Title: Lipids detected in the cerebellum of 3-week-old C57BL/6N mice by positive-mode LC-MS (rows 1–200 of 602)

The cerebellum was dissected from saline-perfused male and female C57BL/6NCrl mice aged 3 weeks, shortly after weaning. Lipids were extracted with methyl tert-butyl ether and measured by reversed-phase LC-MS in positive ion mode, which favours phosphatidylcholines and sphingomyelins.

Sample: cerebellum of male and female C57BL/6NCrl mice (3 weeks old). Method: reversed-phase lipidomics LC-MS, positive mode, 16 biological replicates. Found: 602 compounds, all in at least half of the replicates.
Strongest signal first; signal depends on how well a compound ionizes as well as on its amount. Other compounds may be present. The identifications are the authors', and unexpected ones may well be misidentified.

PC 16:0_16:0
PC 16:0_18:0
PC 16:0_22:6
PC 18:0_22:6
PC 18:0_20:4
SM 18:1;O2/18:0
PC 18:1_22:6
PC 18:1_18:1
PC 14:0_16:0
PC 16:0_16:1
PC 18:1_20:4
PE 38:6
PC 16:0_20:3
PC O-34:1 or PC P-34:0
PE P-36:2 or PE O-36:3
PC 18:1_18:2
PC 18:0_22:4
PE P-18:1_16:0 or PE O-18:2_16:0
PC 18:0_20:1
PC 38:2
PC 17:0_18:1
PC 18:1_20:1
PC 16:0_22:4
PE P-36:4 or PE O-36:5
GlcCer 42:1;O2
PE 36:4
PC 20:1_20:4
PC 16:0_17:1
PC 36:1
SM 18:1;O2/16:0
Cer 18:1;O2/18:0
PC 15:0_16:0
PC O-32:0
PC 18:0_18:0
PC 38:3
PC 22:0_18:1
PC 42:7
PC 16:0_22:5
PE P-18:1_20:3 or PE O-18:2_20:3
PC 18:0_22:5
LPC 16:0
DG 18:0_20:4
Cholesterol
PC 20:1_20:1
PC 20:4_20:4
PC 18:1_20:3
SM 42:2;O2
PC 22:6_22:6
PE O-18:1_22:4 or PE P-18:0_22:4
PE P-18:1_22:4 or PE O-18:2_22:4
HexCer 18:1;O2/26:5
PC 16:0_24:4
PC 17:0_20:4
PC 17:0_22:6
HexCer 18:1;O2/22:0
PI 34:0
PC 20:2_20:4
PC P-32:0 or PC O-32:1
PC O-34:0
HexCer 18:0;O3/21:1;O
PC 20:4_22:6
PS 18:0_22:4
PE O-38:6 or PE P-38:5
HexCer 18:0;O2/24:1
PC 38:1
HexCer 18:1;O2/20:0
PC 24:0_18:1
PC 18:2_20:4
PE 18:0_20:3
PE O-37:2 or PE P-37:1
Cer 18:2;O2/18:0
PE P-36:3 or PE O-36:4
HexCer 18:0;O2/22:0
PC O-38:1 or PC P-38:0
PE O-40:10 or PE P-40:9
DG 34:1
PE 44:12
PE P-18:1_20:2 or PE O-18:2_20:2
PC 38:4
SM 42:1;O2
PI 38:4
PC O-36:4 or PC P-36:3
PE 18:1_18:2
Cer 20:1;O2/18:0
SHexCer 18:1;O2/24:1
LPC 18:1
DG 18:0_18:1
PC 18:1_24:1
PC 16:1_22:6
PC O-32:1 or PC P-32:0
DG 16:0_22:6
SM 40:2;O2
PE 16:1_18:1
PC 22:0_18:2
PC 36:0
TG 16:0_16:0_18:1
DG 18:1_20:4
PC 16:1_20:4
PC O-30:0
PC 20:0_20:4
TG 16:0_18:0_18:1
PC 18:0_20:3
PE 42:7
PE O-39:5 or PE P-39:4
Cer 18:1;O2/24:1
PC O-39:7 or PC P-39:6
TG 16:0_18:1_22:6
PE P-18:1_22:5 or PE O-18:2_22:5
PI 40:6
TG 50:0
PC 37:2
PC 17:1_18:1
PC 14:0_14:0
PC 35:0
PC 16:0_18:3
DG 16:0_18:1
PC 36:2
PC O-36:2 or PC P-36:1
PE 18:1_20:3
PC 40:7
PC 16:0_17:0
TG 16:0_18:0_22:6
PE O-37:1 or PE P-37:0
PC 36:5
TG 16:0_16:0_22:6
SM 36:2;O3
TG 16:0_18:1_18:1
TG 14:0_16:0_18:0
PC 16:0_22:0
SM 34:0;O2
SM 36:1;O2
PC 42:6
PC O-38:5 or PC P-38:4
PE 16:0_22:5
PE P-16:0_16:1
PC O-36:1 or PC P-36:0
DG 16:0_20:4
PC 22:1_18:2
PG 18:2_18:2
PC 18:2_18:2
PC 24:0_20:4
PC 32:2
PC P-38:4 or PC O-38:5
Cer 42:1;O2
SM 40:0;O2
SHexCer 18:1;O2/24:0
PC 18:0_24:6
PC 38:5
PC 35:2
PE 42:10
DG 18:0_22:6
PC 42:5
PC O-36:3 or PC P-36:2
SHexCer 18:1;O2/22:1;O
CAR 18:0
PS 38:5
PE 17:0_20:4
PC 18:0_24:4
PC 22:1_20:4
HexCer 18:1;O2/26:1
PC O-40:7 or PC P-40:6
PC 24:0_18:2
PC O-34:2 or PC P-34:1
PE P-38:5 or PE O-38:6
SM 38:0;O3
PE 16:0_20:3
PC P-38:5 or PC O-38:6
PC 37:1
LPC 22:6
PE O-18:2_20:4 or PE P-18:1_20:4
Cer 40:1;O2
DG 18:1_18:1
PC 37:4
SM 38:0;O2
TG 16:0_22:6_22:6
DG 18:0_18:2
HexCer 18:2;O2/24:1
LPE 18:0
PE O-41:7 or PE P-41:6
HexCer 37:0;O3
PE O-42:9 or PE P-42:8
PC 14:0_20:4
PC 46:10
HexCer 18:1;O2/25:0
PC O-38:4 or PC P-38:3
PC 14:0_16:1
PE P-18:1_22:1 or PE O-18:2_22:1
PC 42:9
PC 22:0_20:4
SM 18:1;O2/23:0
PC 37:0
PC 24:1_20:4
TG 18:0_18:1_22:6
HexCer 18:1;O2/24:0
PC 37:7
PS 40:1
PE P-20:0_20:4 or PE O-20:1_20:4
HexCer 18:0;O2/18:0
PC 16:0_24:0
PC 33:1

Docosahexaenoic acid-containing phosphatidylcholines PC 16:0_22:6 and PC 18:0_22:6 rank third and fourth, ahead of the arachidonoyl species PC 18:0_20:4, in keeping with the DHA-rich membranes of cerebellar neurons.